**Os08g0440500 – Os08g0440500 protein in Oryza sativa**

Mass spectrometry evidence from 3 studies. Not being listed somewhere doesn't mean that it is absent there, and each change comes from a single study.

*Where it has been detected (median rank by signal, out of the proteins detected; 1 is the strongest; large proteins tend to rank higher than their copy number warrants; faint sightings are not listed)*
- seed	no. 2000 of 6000 (1 study)
- leaf	no. 3900 of 6800 (2 studies, 3500 to 4400)

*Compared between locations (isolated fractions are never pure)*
- Oryza sativa; seed vs leaf: 4.5-fold higher (n=3)